Sus scrofa H2AFV, H2A histone family member V [A0A5G2RBH4]

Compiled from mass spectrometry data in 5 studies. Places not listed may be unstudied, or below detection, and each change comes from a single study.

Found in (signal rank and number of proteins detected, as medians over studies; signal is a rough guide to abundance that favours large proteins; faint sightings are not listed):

- proximal colon | no. 24 of 3500 (1 study)
- jejunum | no. 30 of 3500 (1 study)
- cecum | no. 68 of 3500 (1 study)
- stomach fundus | no. 57 of 2400 (1 study)
- peripheral blood mononuclear cells | no. 100 of 2800 (1 study)
- distal colon | no. 240 of 3200 (1 study)
- ileum | no. 470 of 3300 (1 study)
- duodenum | no. 580 of 3500 (1 study)
- left atrium | no. 3000 of 5200 (1 study)
- left ventricle | no. 3000 of 5000 (1 study)
- right ventricle | no. 3100 of 5000 (1 study)
- right atrium | no. 3200 of 5200 (1 study)

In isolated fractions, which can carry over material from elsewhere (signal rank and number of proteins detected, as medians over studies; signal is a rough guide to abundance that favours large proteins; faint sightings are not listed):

- small intestine, extracellular matrix | no. 92 of 700 (1 study)
- stomach, extracellular matrix | no. 140 of 560 (1 study)
- liver, microsomes | no. 470 of 1600 (1 study)